**Proteins differing between monocytes and CD8+ T cells sorted from human blood (rows 1–235 of 940)**

Monocytes and CD8+ cytotoxic T cells were each sorted by fluorescence-activated cell sorting from human peripheral blood mononuclear cells, and their proteomes were compared. Monocytes are larger myeloid cells with many lysosomes and granules, whereas CD8+ T cells are small lymphocytes that kill target cells with perforin and granzymes.

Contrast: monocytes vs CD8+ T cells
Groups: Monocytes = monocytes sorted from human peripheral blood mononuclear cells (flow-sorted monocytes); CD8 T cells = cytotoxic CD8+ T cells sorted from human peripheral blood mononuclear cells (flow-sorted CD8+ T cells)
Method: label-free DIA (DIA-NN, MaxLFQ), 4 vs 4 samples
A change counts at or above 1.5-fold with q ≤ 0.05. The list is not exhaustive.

Of 2124 proteins tested, 549 were higher and 391 lower in “Monocytes” than in “CD8 T cells”.

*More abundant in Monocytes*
Myeloperoxidase (MPO) [P05164]: 170×, q=0.001; Lysozyme C (LYZ) [P61626]: 68×, q=9e-05; Protein S100-A8 (S100A8) [P05109]: 60×, q=0.0002; Cathepsin G (CTSG) [P08311]: 47×, q=0.003; Protein S100-A9 (S100A9) [P06702]: 47×, q=0.0003; Neutrophil cytosol factor 2 (NCF2) [P19878]: 46×, q=1e-05; Cathepsin Z (CTSZ) [Q9UBR2]: 46×, q=0.0001; Coronin-1C (CORO1C) [Q9ULV4]: 35×, q=1e-05; Platelet glycoprotein 4 (CD36) [P16671]: 30×, q=3e-05; Azurocidin (AZU1) [P20160]: 29×, q=0.0009; Myeloid cell nuclear differentiation antigen (MNDA) [P41218]: 28×, q=8e-07; V-type proton ATPase subunit d 1 (ATP6V0D1) [P61421]: 24×, q=1e-06; Src kinase-associated phosphoprotein 2 (SKAP2) [O75563]: 20×, q=0.0001; EH domain-binding protein 1-like protein 1 (EHBP1L1) [Q8N3D4]: 20×, q=4e-05; Thymidine phosphorylase (TYMP) [P19971]: 19×, q=2e-06; Cathepsin S (CTSS) [P25774]: 18×, q=7e-07; Integrin alpha-M (ITGAM) [P11215]: 18×, q=1e-06; Macrophage-capping protein (CAPG) [P40121]: 18×, q=2e-06; HLA class II histocompatibility antigen, DRB1 beta chain (HLA-DRB1) [P01911]: 17×, q=0.001; Aldehyde dehydrogenase, mitochondrial (ALDH2) [P05091]: 16×, q=4e-05; Flavin reductase (NADPH) (BLVRB) [P30043]: 16×, q=5e-06.
Serine/threonine-protein phosphatase CPPED1 (CPPED1) [Q9BRF8]: 14×, q=2e-05; Galectin-1 (LGALS1) [P09382]: 13×, q=1e-06; Gelsolin (GSN) [P06396]: 12×, q=0.0006; BH3-interacting domain death agonist (BID) [P55957]: 12×, q=0.0002; Estradiol 17-beta-dehydrogenase 11 (HSD17B11) [Q8NBQ5]: 12×, q=2e-05; Cathepsin B (CTSB) [P07858]: 12×, q=0.0001; BTB/POZ domain-containing protein KCTD12 (KCTD12) [Q96CX2]: 11×, q=7e-05; Perilipin-3 (PLIN3) [O60664]: 9.9×, q=7e-06; 6-phosphogluconate dehydrogenase, decarboxylating (PGD) [P52209]: 9.9×, q=8e-07; Isocitrate dehydrogenase [NADP] cytoplasmic (IDH1) [O75874]: 9.6×, q=3e-05; Apolipoprotein B receptor (APOBR) [Q0VD83]: 9.2×, q=2e-06; Apoptosis-associated speck-like protein containing a CARD (PYCARD) [Q9ULZ3]: 8.9×, q=3e-06; Protein EVI2B (EVI2B) [P34910]: 8.9×, q=1e-06; Dihydropyrimidinase-related protein 2 (DPYSL2) [Q16555]: 8.5×, q=7e-08; Inactive ubiquitin thioesterase OTULINL (OTULINL) [Q9NUU6]: 8.3×, q=5e-05; Lysosomal alpha-mannosidase (MAN2B1) [O00754]: 8.3×, q=5e-05; Tyrosine-protein kinase Lyn (LYN) [P07948]: 8.2×, q=0.02; Protein canopy homolog 3 (CNPY3) [Q9BT09]: 8×, q=1e-06; Erlin-1 (ERLIN1) [O75477]: 7.8×, q=3e-05; Syntaxin-7 (STX7) [O15400]: 7.5×, q=3e-06; Syntaxin-binding protein 2 (STXBP2) [Q15833]: 7.3×, q=2e-07.
Leucine-rich repeat-containing protein 59 (LRRC59) [Q96AG4]: 7.3×, q=1e-05; Phospholipase B-like 1 (PLBD1) [Q6P4A8]: 7.3×, q=0.005; Thioredoxin domain-containing protein 5 (TXNDC5) [Q8NBS9]: 7.2×, q=5e-06; Cytoskeleton-associated protein 4 (CKAP4) [Q07065]: 7×, q=4e-06; FK506-binding protein 15 (FKBP15) [Q5T1M5]: 7×, q=0.0002; DnaJ homolog subfamily C member 13 (DNAJC13) [O75165]: 7×, q=0.0002; N-acetylglucosamine-6-sulfatase (GNS) [P15586]: 6.8×, q=4e-05; V-type proton ATPase subunit B, brain isoform (ATP6V1B2) [P21281]: 6.6×, q=1e-06; Protein THEMIS2 (THEMIS2) [Q5TEJ8]: 6.6×, q=4e-05; Translocator protein (TSPO) [P30536]: 6.4×, q=6e-05; Catechol O-methyltransferase (COMT) [P21964]: 6.3×, q=9e-05; Arf-GAP with SH3 domain, ANK repeat and PH domain-containing protein 1 (ASAP1) [Q9ULH1]: 6.2×, q=0.0008; V-type proton ATPase subunit C 1 (ATP6V1C1) [P21283]: 6.1×, q=3e-05; Transmembrane protein 33 (TMEM33) [P57088]: 6.1×, q=0.002; Sorting nexin-27 (SNX27) [Q96L92]: 6.1×, q=0.0002; Lysosomal alpha-glucosidase (GAA) [P10253]: 6×, q=0.001; KH domain-containing RNA-binding protein QKI (QKI) [Q96PU8]: 6×, q=5e-05; Apoptotic protease-activating factor 1 (APAF1) [O14727]: 5.7×, q=0.007; D-3-phosphoglycerate dehydrogenase (PHGDH) [O43175]: 5.7×, q=2e-06; Sterol carrier protein 2 (SCP2) [P22307]: 5.5×, q=0.002; V-type proton ATPase catalytic subunit A (ATP6V1A) [P38606]: 5.5×, q=9e-07.
Protein disulfide-isomerase (P4HB) [P07237]: 5.4×, q=2e-07; Nicotinate phosphoribosyltransferase (NAPRT) [Q6XQN6]: 5.4×, q=1e-06.

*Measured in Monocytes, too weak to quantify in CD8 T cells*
Liver carboxylesterase 1 (CES1) [P23141]: 4/4 replicates; Allograft inflammatory factor 1 (AIF1) [P55008]: 4/4 replicates; Protein S100-A12 (S100A12) [P80511]: 4/4 replicates; Myristoylated alanine-rich C-kinase substrate (MARCKS) [P29966]: 4/4 replicates; Brain acid soluble protein 1 (BASP1) [P80723]: 4/4 replicates; ADP-ribosyl cyclase/cyclic ADP-ribose hydrolase 2 (BST1) [Q10588]: 4/4 replicates; High affinity immunoglobulin epsilon receptor subunit gamma (FCER1G) [P30273]: 4/4 replicates; Putative neutrophil cytosol factor 1B (NCF1B/NCF1) [A6NI72]: 4/4 replicates; Putative inactive carboxylesterase 4 (CES1P1) [Q9UKY3]: 4/4 replicates; Sulfotransferase 1A1 (SULT1A1) [P50225]: 4/4 replicates; Procollagen galactosyltransferase 1 (COLGALT1) [Q8NBJ5]: 4/4 replicates; Sialic acid-binding Ig-like lectin 9 (SIGLEC9) [Q9Y336]: 4/4 replicates; Integrin alpha-X (ITGAX) [P20702]: 4/4 replicates; Adenosine deaminase 2 (ADA2) [Q9NZK5]: 4/4 replicates; Coagulation factor XIII A chain (F13A1) [P00488]: 4/4 replicates; Adipose-secreted signaling protein (ADISSP) [Q9GZN8]: 4/4 replicates; Ras-related protein Rab-3D (RAB3D) [O95716]: 4/4 replicates; Myeloid cell surface antigen CD33 (CD33) [P20138]: 4/4 replicates; Leucine-rich repeat-containing protein 25 (LRRC25) [Q8N386]: 4/4 replicates; Plexin-B2 (PLXNB2) [O15031]: 4/4 replicates; Versican core protein (VCAN) [P13611]: 4/4 replicates; HLA class II histocompatibility antigen, DR alpha chain (HLA-DRA) [P01903]: 4/4 replicates; Tyrosine-protein kinase Fgr (FGR) [P09769]: 4/4 replicates; Delta-1-pyrroline-5-carboxylate dehydrogenase, mitochondrial (ALDH4A1) [P30038]: 4/4 replicates; Carbonic anhydrase 2 (CA2) [P00918]: 4/4 replicates; Dysferlin (DYSF) [O75923]: 4/4 replicates; Histamine N-methyltransferase (HNMT) [P50135]: 4/4 replicates; Syntenin-1 (SDCBP) [O00560]: 4/4 replicates; Protein spinster homolog 1 (SPNS1) [Q9H2V7]: 4/4 replicates.
Galectin-9 (LGALS9) [O00182]: 4/4 replicates; Aldehyde dehydrogenase 1A1 (ALDH1A1) [P00352]: 4/4 replicates; Shootin-1 (SHTN1) [A0MZ66]: 4/4 replicates; Pyrin (MEFV) [O15553]: 4/4 replicates; Mast cell-expressed membrane protein 1 (MCEMP1) [Q8IX19]: 4/4 replicates; DNA replication licensing factor MCM6 (MCM6) [Q14566]: 4/4 replicates; 2'-5'-oligoadenylate synthase 1 (OAS1) [P00973]: 4/4 replicates; Leukotriene B4 receptor 1 (LTB4R) [Q15722]: 4/4 replicates; Toll-like receptor 2 (TLR2) [O60603]: 4/4 replicates; Chloride intracellular channel protein 4 (CLIC4) [Q9Y696]: 4/4 replicates; IgG receptor FcRn large subunit p51 (FCGRT) [P55899]: 4/4 replicates; Clathrin light chain A (CLTA) [P09496]: 4/4 replicates; CD63 antigen (CD63) [P08962]: 4/4 replicates; Polypeptide N-acetylgalactosaminyltransferase 2 (GALNT2) [Q10471]: 4/4 replicates; Ubiquitin-like modifier-activating enzyme ATG7 (ATG7) [O95352]: 4/4 replicates; Syntaxin-11 (STX11) [O75558]: 4/4 replicates; Aldehyde dehydrogenase family 3 member B1 (ALDH3B1) [P43353]: 4/4 replicates; Coronin-1B (CORO1B) [Q9BR76]: 4/4 replicates; Integrin alpha-5 (ITGA5) [P08648]: 4/4 replicates; V-type proton ATPase subunit H (ATP6V1H) [Q9UI12]: 4/4 replicates; Coatomer subunit gamma-2 (COPG2) [Q9UBF2]: 4/4 replicates; NAD kinase (NADK) [O95544]: 4/4 replicates; NPC intracellular cholesterol transporter 2 (NPC2) [P61916]: 4/4 replicates; Sortilin (SORT1) [Q99523]: 4/4 replicates; Leukocyte immunoglobulin-like receptor subfamily B member 2 (LILRB2) [Q8N423]: 4/4 replicates; HLA class II histocompatibility antigen, DM beta chain (HLA-DMB) [P28068]: 4/4 replicates; Tumor necrosis factor alpha-induced protein 2 (TNFAIP2) [Q03169]: 4/4 replicates; Ras-related protein Rab-44 (RAB44) [Q7Z6P3]: 4/4 replicates; Torsin-4A (TOR4A) [Q9NXH8]: 4/4 replicates.
Reticulon-1 (RTN1) [Q16799]: 4/4 replicates; Tyrosine-protein kinase Fes/Fps (FES) [P07332]: 4/4 replicates; Rab11 family-interacting protein 1 (RAB11FIP1) [Q6WKZ4]: 4/4 replicates; Phosphoinositide 3-kinase adapter protein 1 (PIK3AP1) [Q6ZUJ8]: 4/4 replicates; Cytoplasmic FMR1-interacting protein 1 (CYFIP1) [Q7L576]: 4/4 replicates; Interferon regulatory factor 5 (IRF5) [Q13568]: 4/4 replicates; Docking protein 3 (DOK3) [Q7L591]: 4/4 replicates; Tyrosine-protein kinase BTK (BTK) [Q06187]: 4/4 replicates.

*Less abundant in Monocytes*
Methyl-CpG-binding protein 2 (MECP2) [P51608]: 54×, q=2e-07; Ena/VASP-like protein (EVL) [Q9UI08]: 33×, q=3e-06; Prelamin-A/C (LMNA) [P02545]: 30×, q=0.0002; Glutaminase kidney isoform, mitochondrial (GLS) [O94925]: 23×, q=0.0003; Nitric oxide synthase-interacting protein (NOSIP) [Q9Y314]: 12×, q=0.0001; THUMP domain-containing protein 1 (THUMPD1) [Q9NXG2]: 12×, q=1e-06; Four and a half LIM domains protein 1 (FHL1) [Q13642]: 12×, q=3e-05; Serpin B9 (SERPINB9) [P50453]: 11×, q=1e-06; GTPase IMAP family member 5 (GIMAP5) [Q96F15]: 11×, q=9e-07; Diacylglycerol kinase alpha (DGKA) [P23743]: 9.2×, q=2e-05; Guanylate-binding protein 1 (GBP1) [P32455]: 8.2×, q=7e-07.
Tyrosine-protein kinase Lck (LCK) [P06239]: 7.3×, q=1e-06; GTPase IMAP family member 4 (GIMAP4) [Q9NUV9]: 7×, q=8e-07; Eukaryotic initiation factor 4A-II (EIF4A2) [Q14240]: 6.6×, q=0.0004; Carbonyl reductase [NADPH] 3 (CBR3) [O75828]: 6.6×, q=0.0002; Quinone oxidoreductase (CRYZ) [Q08257]: 6.5×, q=4e-06; Prenylcysteine oxidase 1 (PCYOX1) [Q9UHG3]: 6.2×, q=0.001; Serine-protein kinase ATM (ATM) [Q13315]: 6×, q=6e-06; Poly [ADP-ribose] polymerase 1 (PARP1) [P09874]: 5.9×, q=6e-07; N-acylneuraminate cytidylyltransferase (CMAS) [Q8NFW8]: 5.8×, q=0.008; RAS protein activator like-3 (RASAL3) [Q86YV0]: 5.7×, q=9e-05; TRAF3-interacting JNK-activating modulator (TRAF3IP3) [Q9Y228]: 5.6×, q=0.0001.
Thymocyte nuclear protein 1 (THYN1) [Q9P016]: 5.5×, q=0.0002; Peroxiredoxin-2 (PRDX2) [P32119]: 5.5×, q=3e-06; Pro-interleukin-16 (IL16) [Q14005]: 5.5×, q=7e-07; Mannose-6-phosphate isomerase (MPI) [P34949]: 5×, q=4e-06; Sideroflexin-1 (SFXN1) [Q9H9B4]: 4.9×, q=7e-07; N-sulphoglucosamine sulphohydrolase (SGSH) [P51688]: 4.9×, q=0.002; High mobility group protein HMG-I/HMG-Y (HMGA1) [P17096]: 4.9×, q=6e-06; Treacle protein (TCOF1) [Q13428]: 4.8×, q=3e-05; Regulator of G-protein signaling 10 (RGS10) [O43665]: 4.8×, q=0.0003; CD2-associated protein (CD2AP) [Q9Y5K6]: 4.8×, q=0.0009; Nucleolar transcription factor 1 (UBTF) [P17480]: 4.7×, q=1e-06.
Echinoderm microtubule-associated protein-like 3 (EML3) [Q32P44]: 4.7×, q=8e-05; PC4 and SFRS1-interacting protein (PSIP1) [O75475]: 4.6×, q=3e-05; Superoxide dismutase [Cu-Zn] (SOD1) [P00441]: 4.5×, q=7e-07; Protein NDRG2 (NDRG2) [Q9UN36]: 4.5×, q=0.007; Calponin-2 (CNN2) [Q99439]: 4.4×, q=4e-06; Glutathione S-transferase LANCL1 (LANCL1) [O43813]: 4.3×, q=3e-06; ATP-dependent DNA helicase Q1 (RECQL) [P46063]: 4.3×, q=1e-05; Regulator of G-protein signaling 3 (RGS3) [P49796]: 4.3×, q=0.001; Arf-GAP with coiled-coil, ANK repeat and PH domain-containing protein 1 (ACAP1) [Q15027]: 4.3×, q=8e-05; Echinoderm microtubule-associated protein-like 4 (EML4) [Q9HC35]: 4.2×, q=2e-05; Uncharacterized protein FLJ45252 (Q6ZSR9): 4.2×, q=5e-05.
Septin-6 (SEPTIN6) [Q14141]: 4.2×, q=4e-06; Septin-9 (SEPTIN9) [Q9UHD8]: 4.2×, q=9e-07; Programmed cell death protein 4 (PDCD4) [Q53EL6]: 4.1×, q=1e-06; Phosphatidylinositol 5-phosphate 4-kinase type-2 alpha (PIP4K2A) [P48426]: 4.1×, q=8e-07; Protein PAXX (PAXX) [Q9BUH6]: 3.9×, q=5e-06; N-acylethanolamine-hydrolyzing acid amidase (NAAA) [Q02083]: 3.8×, q=0.0003; Telomeric repeat-binding factor 2-interacting protein 1 (TERF2IP) [Q9NYB0]: 3.8×, q=0.0008; NADP-dependent malic enzyme (ME1) [P48163]: 3.7×, q=0.02; RNA cytidine acetyltransferase (NAT10) [Q9H0A0]: 3.7×, q=0.05; Electrogenic aspartate/glutamate antiporter SLC25A12, mitochondrial (SLC25A12) [O75746]: 3.7×, q=1e-05; Myosin-7 (MYH7) [P12883]: 3.7×, q=0.002.
Nucleolar protein 56 (NOP56) [O00567]: 3.7×, q=1e-06; Myosin-4 (MYH4) [Q9Y623]: 3.6×, q=0.004; rRNA 2'-O-methyltransferase fibrillarin (FBL) [P22087]: 3.6×, q=2e-06; Lamin-B2 (LMNB2) [Q03252]: 3.5×, q=7e-07; Testin (TES) [Q9UGI8]: 3.5×, q=2e-06; AP2-associated protein kinase 1 (AAK1) [Q2M2I8]: 3.5×, q=3e-05; Telomeric repeat-binding factor 2 (TERF2) [Q15554]: 3.5×, q=0.0006; D-aminoacyl-tRNA deacylase 1 (DTD1) [Q8TEA8]: 3.4×, q=0.0002; Aspartate aminotransferase, mitochondrial (GOT2) [P00505]: 3.4×, q=1e-06; Short/branched chain specific acyl-CoA dehydrogenase, mitochondrial (ACADSB) [P45954]: 3.4×, q=0.0002.

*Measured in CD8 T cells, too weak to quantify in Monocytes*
Septin-1 (SEPTIN1) [Q8WYJ6]: 4/4 replicates; GRB2-related adapter protein 2 (GRAP2) [O75791]: 4/4 replicates; Tyrosine-protein kinase ZAP-70 (ZAP70) [P43403]: 4/4 replicates; Perforin-1 (PRF1) [P14222]: 4/4 replicates; High mobility group nucleosome-binding domain-containing protein 4 (HMGN4) [O00479]: 4/4 replicates; Src kinase-associated phosphoprotein 1 (SKAP1) [Q86WV1]: 4/4 replicates; Granzyme H (GZMH) [P20718]: 4/4 replicates; Granzyme A (GZMA) [P12544]: 4/4 replicates; Nuclear factor of activated T-cells, cytoplasmic 2 (NFATC2) [Q13469]: 4/4 replicates; T cell receptor beta constant 2 (TRBC2/TRBC1/TRB) [A0A5B9]: 4/4 replicates; Dipeptidyl peptidase 4 (DPP4) [P27487]: 4/4 replicates; T-cell surface glycoprotein CD8 alpha chain (CD8A) [P01732]: 4/4 replicates.
Gamma-enolase (ENO2) [P09104]: 4/4 replicates; Signaling threshold-regulating transmembrane adapter 1 (SIT1) [Q9Y3P8]: 4/4 replicates; T-cell surface glycoprotein CD3 delta chain (CD3D) [P04234]: 4/4 replicates; Myc box-dependent-interacting protein 1 (BIN1) [O00499]: 4/4 replicates; T-cell surface glycoprotein CD3 zeta chain (CD247) [P20963]: 4/4 replicates; T-cell surface glycoprotein CD5 (CD5) [P06127]: 4/4 replicates; T-cell surface glycoprotein CD3 gamma chain (CD3G) [P09693]: 4/4 replicates; ABI gene family member 3 (ABI3) [Q9P2A4]: 4/4 replicates; Runt-related transcription factor 3 (RUNX3) [Q13761]: 4/4 replicates; Optineurin (OPTN) [Q96CV9]: 4/4 replicates; Protein tyrosine phosphatase receptor type C-associated protein (PTPRCAP) [Q14761]: 4/4 replicates; ATP-dependent RNA helicase DDX24 (DDX24) [Q9GZR7]: 4/4 replicates.
Protein THEMIS (THEMIS) [Q8N1K5]: 4/4 replicates; T-cell surface antigen CD2 (CD2) [P06729]: 4/4 replicates; Drebrin (DBN1) [Q16643]: 4/4 replicates; 1-phosphatidylinositol 4,5-bisphosphate phosphodiesterase gamma-1 (PLCG1) [P19174]: 4/4 replicates; Nuclear factor NF-kappa-B p100 subunit (NFKB2) [Q00653]: 4/4 replicates; Interferon-stimulated gene 20 kDa protein (ISG20) [Q96AZ6]: 4/4 replicates; Actin-binding LIM protein 1 (ABLIM1) [O14639]: 4/4 replicates; Succinate-semialdehyde dehydrogenase, mitochondrial (ALDH5A1) [P51649]: 4/4 replicates; Protein NipSnap homolog 1 (NIPSNAP1) [Q9BPW8]: 4/4 replicates; Nesprin-2 (SYNE2) [Q8WXH0]: 4/4 replicates; cAMP-dependent protein kinase catalytic subunit beta (PRKACB) [P22694]: 4/4 replicates; Soluble lamin-associated protein of 75 kDa (FAM169A) [Q9Y6X4]: 4/4 replicates.
SH2 domain-containing protein 1A (SH2D1A) [O60880]: 4/4 replicates; Chloride intracellular channel protein 3 (CLIC3) [O95833]: 4/4 replicates; Capping protein, Arp2/3 and myosin-I linker protein 2 (CARMIL2) [Q6F5E8]: 4/4 replicates.

The monocytes are rich in granule and lysosomal proteins (myeloperoxidase, cathepsins G, S, B and Z, azurocidin, lysozyme), the NADPH oxidase subunits NCF1 and NCF2, and myeloid surface molecules (CD36, ITGAM, ITGAX, TLR2, SIGLEC9). The CD8+ T cells carry the T-cell receptor, CD8A, ZAP70, LCK and cytotoxic granule proteins. Because monocytes hold more protein per cell, equal cell numbers do not give equal protein input. The four replicates per group are repeat sorts from a single PBMC preparation, not separate donors.